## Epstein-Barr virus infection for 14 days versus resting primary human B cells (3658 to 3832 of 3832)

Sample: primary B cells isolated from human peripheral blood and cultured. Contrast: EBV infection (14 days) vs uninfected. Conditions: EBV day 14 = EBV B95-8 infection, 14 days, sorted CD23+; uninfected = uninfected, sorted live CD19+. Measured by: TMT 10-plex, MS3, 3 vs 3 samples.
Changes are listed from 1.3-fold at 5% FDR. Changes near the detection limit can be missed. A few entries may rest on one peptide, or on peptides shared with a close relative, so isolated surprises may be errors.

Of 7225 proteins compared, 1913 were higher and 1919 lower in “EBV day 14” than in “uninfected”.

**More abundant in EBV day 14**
COPB1 [P53618] [1.3-fold, q=0.03]
BAG6 [P46379] [1.3-fold, q=0.02]
NUDCD2 [Q8WVJ2] [1.3-fold, q=0.04]
VWA8 [A3KMH1] [1.3-fold, q=0.008]
PSMA5 [P28066] [1.3-fold, q=0.01]
ABCC1 [P33527] [1.3-fold, q=0.01]
DDX21 [Q9NR30] [1.3-fold, q=0.03]
PSMD7 [P51665] [1.3-fold, q=0.03]
ZNF654 [Q8IZM8] [1.3-fold, q=0.05]
NEPRO [Q6NW34] [1.3-fold, q=0.01]
KPNA6 [O60684] [1.3-fold, q=0.02]
NUDT9 [Q9BW91] [1.3-fold, q=0.02]
DCAF13 [Q9NV06] [1.3-fold, q=0.03]
SGTB [Q96EQ0] [1.3-fold, q=0.03]
GMDS [O60547] [1.3-fold, q=0.05]
PGD [P52209] [1.3-fold, q=0.01]
LXN [Q9BS40] [1.3-fold, q=0.03]
EIF4G3 [O43432] [1.3-fold, q=0.009]
RRP12 [Q5JTH9] [1.3-fold, q=0.03]
IFIT5 [Q13325] [1.3-fold, q=0.01]
CDC23 [Q9UJX2] [1.3-fold, q=0.02]
PPP1R10 [Q96QC0] [1.3-fold, q=0.008]
AUP1 [Q9Y679] [1.3-fold, q=0.04]
MTX1 [Q13505] [1.3-fold, q=0.03]
TMED10 [P49755] [1.3-fold, q=0.02]
COG2 [Q14746] [1.3-fold, q=0.01]
STX18 [Q9P2W9] [1.3-fold, q=0.02]
RPL37A [P61513] [1.3-fold, q=0.02]
TAPBP [O15533] [1.3-fold, q=0.02]
SEC61A1 [P61619] [1.3-fold, q=0.04]
CEP128 [Q6ZU80] [1.3-fold, q=0.02]
ACY1 [Q03154] [1.3-fold, q=0.05]
MRPL2 [Q5T653] [1.3-fold, q=0.04]
RPL5 [P46777] [1.3-fold, q=0.01]
NIFK [Q9BYG3] [1.3-fold, q=0.01]
STUB1 [Q9UNE7] [1.3-fold, q=0.03]
RPAP2 [Q8IXW5] [1.3-fold, q=0.04]
DENND4C [Q5VZ89] [1.3-fold, q=0.01]
PSME2 [H0YM70] [1.3-fold, q=0.01]
RPL23A [P62750] [1.3-fold, q=0.01]
URB1 [O60287] [1.3-fold, q=0.03]
RRP15 [Q9Y3B9] [1.3-fold, q=0.03]
NAA10 [P41227] [1.3-fold, q=0.02]
BMS1 [Q14692] [1.3-fold, q=0.01]
TNIP1 [Q15025] [1.3-fold, q=0.01]
CHD7 [Q9P2D1] [1.3-fold, q=0.02]
RCL1 [Q9Y2P8] [1.3-fold, q=0.03]
PSMD1 [Q99460] [1.3-fold, q=0.02]
ELAC2 [Q9BQ52] [1.3-fold, q=0.05]
GPD2 [P43304] [1.3-fold, q=0.01]
FARSB [Q9NSD9] [1.3-fold, q=0.02]
MRPL40 [Q9NQ50] [1.3-fold, q=0.04]
PRRC2A [P48634] [1.3-fold, q=0.01]
HARS1 [P12081] [1.3-fold, q=0.01]
RPL21 [P46778] [1.3-fold, q=0.009]
TENT4B [Q8NDF8] [1.3-fold, q=0.03]
ZNHIT3 [Q15649] [1.3-fold, q=0.04]
RPS16 [P62249] [1.3-fold, q=0.007]
ARHGAP5 [Q13017] [1.3-fold, q=0.02]
ADSL [P30566] [1.3-fold, q=0.01]
PSMD8 [P48556] [1.3-fold, q=0.02]
FKBP15 [Q5T1M5] [1.3-fold, q=0.02]
ARF6 [P62330] [1.3-fold, q=0.02]
BAZ1A [Q9NRL2] [1.3-fold, q=0.01]
CCDC43 [Q96MW1] [1.3-fold, q=0.02]
ARFGAP3 [Q9NP61] [1.3-fold, q=0.02]
MAEA [Q7L5Y9] [1.3-fold, q=0.03]
NFX1 [Q12986] [1.3-fold, q=0.02]
RPS15 [K7ELC2] [1.3-fold, q=0.02]
SPAG9 [O60271] [1.3-fold, q=0.009]
EEF1A2 [Q05639] [1.3-fold, q=0.01]
LMO7 [Q8WWI1] [1.3-fold, q=0.02]
UMPS [P11172] [1.3-fold, q=0.03]
CMPK1 [P30085] [1.3-fold, q=0.03]
INTS6 [Q9UL03] [1.3-fold, q=0.03]
RPL7L1 [Q6DKI1] [1.3-fold, q=0.03]
PPP5C [P53041] [1.3-fold, q=0.03]
MKRN2 [Q9H000] [1.3-fold, q=0.05]
YEATS2 [Q9ULM3] [1.3-fold, q=0.02]
BIRC6 [Q9NR09] [1.3-fold, q=0.01]
HAUS6 [Q7Z4H7] [1.3-fold, q=0.02]
INTS14 [Q96SY0] [1.3-fold, q=0.04]
MRPL43 [Q8N983] [1.3-fold, q=0.03]
SUZ12 [Q15022] [1.3-fold, q=0.02]

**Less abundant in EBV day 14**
PPP1CB [P62140] [1.3-fold, q=0.03]
DDX1 [Q92499] [1.3-fold, q=0.008]
FNBP4 [Q8N3X1] [1.3-fold, q=0.04]
EPN1 [Q9Y6I3] [1.3-fold, q=0.01]
CELF2 [O95319] [1.3-fold, q=0.01]
MED12 [Q93074] [1.3-fold, q=0.01]
ATP6V1D [Q9Y5K8] [1.3-fold, q=0.03]
LRWD1 [Q9UFC0] [1.3-fold, q=0.02]
SLAIN2 [Q9P270] [1.3-fold, q=0.02]
ERI3 [O43414] [1.3-fold, q=0.02]
HSD17B10 [Q99714] [1.3-fold, q=0.02]
HPS5 [Q9UPZ3] [1.3-fold, q=0.02]
USP5 [P45974] [1.3-fold, q=0.01]
GMFB [P60983] [1.3-fold, q=0.04]
NUP210 [Q8TEM1] [1.3-fold, q=0.01]
TRAPPC13 [A5PLN9] [1.3-fold, q=0.02]
GMPR2 [Q9P2T1] [1.3-fold, q=0.01]
CIR1 [Q86X95] [1.3-fold, q=0.01]
PYGL [P06737] [1.3-fold, q=0.02]
TMX3 [Q96JJ7] [1.3-fold, q=0.05]
CIZ1 [Q9ULV3] [1.3-fold, q=0.02]
ATP6V0D1 [P61421] [1.3-fold, q=0.04]
MORC2 [Q9Y6X9] [1.3-fold, q=0.01]
TIMM10 [P62072] [1.3-fold, q=0.01]
CBLL1 [Q75N03] [1.3-fold, q=0.01]
ARHGAP1 [Q07960] [1.3-fold, q=0.02]
CYLD [Q9NQC7] [1.3-fold, q=0.03]
UGGT1 [Q9NYU2] [1.3-fold, q=0.02]
LUC7L2 [Q9Y383] [1.3-fold, q=0.01]
CBX3 [Q13185] [1.3-fold, q=0.02]
RTCB [Q9Y3I0] [1.3-fold, q=0.02]
TARDBP [Q13148] [1.3-fold, q=0.01]
POLG [P54098] [1.3-fold, q=0.04]
YTHDC1 [Q96MU7] [1.3-fold, q=0.01]
PDCD10 [Q9BUL8] [1.3-fold, q=0.03]
ANKRD11 [Q6UB99] [1.3-fold, q=0.03]
GIT1 [Q9Y2X7] [1.3-fold, q=0.04]
DDX17 [Q92841] [1.3-fold, q=0.008]
AKT2 [P31751] [1.3-fold, q=0.01]
DYRK1A [Q13627] [1.3-fold, q=0.02]
CPSF7 [Q8N684] [1.3-fold, q=0.01]
FUBP1 [Q96AE4] [1.3-fold, q=0.01]
SLC25A12 [O75746] [1.3-fold, q=0.01]
AKNA [Q7Z591] [1.3-fold, q=0.04]
ZC3H13 [Q5T200] [1.3-fold, q=0.01]
ATG16L1 [Q676U5] [1.3-fold, q=0.05]
DHX8 [Q14562] [1.3-fold, q=0.02]
ERCC3 [P19447] [1.3-fold, q=0.03]
POLR2J [P52435] [1.3-fold, q=0.05]
EHMT2 [Q96KQ7] [1.3-fold, q=0.02]
TCERG1 [O14776] [1.3-fold, q=0.01]
ILF3 [Q12906] [1.3-fold, q=0.009]
EIF4A2 [Q14240] [1.3-fold, q=0.03]
ECI2 [O75521] [1.3-fold, q=0.02]
RAD23A [P54725] [1.3-fold, q=0.03]
KAT2A [Q92830] [1.3-fold, q=0.04]
PRAG1 [Q86YV5] [1.3-fold, q=0.05]
ATP5F1A [P25705] [1.3-fold, q=0.02]
FOXK1 [P85037] [1.3-fold, q=0.02]
HDAC1 [Q13547] [1.3-fold, q=0.01]
POGZ [Q7Z3K3] [1.3-fold, q=0.01]
NDUFV2 [P19404] [1.3-fold, q=0.04]
IFI16 [Q16666] [1.3-fold, q=0.01]
CEP170 [Q5SW79] [1.3-fold, q=0.01]
TRAPPC11 [Q7Z392] [1.3-fold, q=0.01]
ELF2 [Q15723] [1.3-fold, q=0.03]
MYO18A [Q92614] [1.3-fold, q=0.02]
VPS37B [Q9H9H4] [1.3-fold, q=0.02]
WBP11 [Q9Y2W2] [1.3-fold, q=0.02]
OGFR [Q9NZT2] [1.3-fold, q=0.03]
KAT6B [Q8WYB5] [1.3-fold, q=0.04]
HSF1 [Q00613] [1.3-fold, q=0.03]
DCTN2 [Q13561] [1.3-fold, q=0.02]
NRDE2 [Q9H7Z3] [1.3-fold, q=0.04]
GATAD2B [Q8WXI9] [1.3-fold, q=0.02]
SYNRG [Q9UMZ2] [1.3-fold, q=0.02]
RANBP3 [Q9H6Z4] [1.3-fold, q=0.01]
C11orf98 [E9PRG8] [1.3-fold, q=0.05]
MEF2C [Q06413] [1.3-fold, q=0.03]
U2AF2 [P26368] [1.3-fold, q=0.02]
NFKB2 [Q00653] [1.3-fold, q=0.04]
ROCK1 [Q13464] [1.3-fold, q=0.01]
PLEKHM2 [Q8IWE5] [1.3-fold, q=0.05]
VIRMA [Q69YN4] [1.3-fold, q=0.02]
RSRC2 [Q7L4I2] [1.3-fold, q=0.04]
MAPKAP1 [Q9BPZ7] [1.3-fold, q=0.04]
NDUFV1 [P49821] [1.3-fold, q=0.03]
TAF15 [Q92804] [1.3-fold, q=0.01]
SMAD4 [Q13485] [1.3-fold, q=0.02]
TFE3 [P19532] [1.3-fold, q=0.03]
KRIT1 [O00522] [1.3-fold, q=0.04]